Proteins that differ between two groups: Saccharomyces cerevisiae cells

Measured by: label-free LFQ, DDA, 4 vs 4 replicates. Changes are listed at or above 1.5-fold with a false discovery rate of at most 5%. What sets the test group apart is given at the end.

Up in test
Gene	Protein id	Protein	Factor	q
YLR149C	Q99296	Uncharacterized protein YLR149C	23x	1e-05
GLY1	P37303	Low specificity L-threonine aldolase	6.8x	3e-07
SDT1	P53078	Suppressor of disruption of TFIIS	4.3x	0.009
ARO10	Q06408	Transaminated amino acid decarboxylase	2.7x	0.005
MCM7	P38132	DNA replication licensing factor MCM7	2.5x	0.02
YOR283W	Q12040	Broad-specificity phosphatase YOR283W	2x	0.0002
YLR126C	Q12288	Putative glutamine amidotransferase YLR126C	1.9x	0.02
DLD3	P39976	D-2-hydroxyglutarate--pyruvate transhydrogenase DLD3	1.7x	0.01
MAL12/MAL32	P53341	Alpha-glucosidase MAL12	1.7x	0.004
GPP1	P41277	Glycerol-1-phosphate phosphohydrolase 1	1.7x	0.005
LYS20	P48570	Homocitrate synthase, cytosolic isozyme	1.6x	0.05
SLH1	P53327	RQC trigger complex helicase SLH1	1.5x	0.02

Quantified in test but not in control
Symbol	Accession	Protein name	Replicates detected
YIG1	Q08956	Protein YIG1	4/4

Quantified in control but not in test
Gene	Protein id	Protein	Replicates detected
YJR149W	P47177	Putative nitronate monooxygenase	4/4

What differed: gid9 deletion vs wild type, both on ethanol. Gid9 is part of the catalytic core of the GID ubiquitin ligase, so its deletion abolishes ligase activity. Cells lacking gid9 were compared with wild type after growth on ethanol. In this condition the receptor Gid11 is expressed and joins the core to target proteins with N-terminal threonine degrons, including factors linked to glycolysis.

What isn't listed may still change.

The largest rise is in YLR149C, the open reading frame encoding Gid11 itself, which is consistent with the receptor being turned over by its own ligase. Other rises involve metabolic enzymes such as threonine aldolase GLY1 and the phosphatase SDT1, both strongly raised, and the decarboxylase ARO10; most of the rest are modest.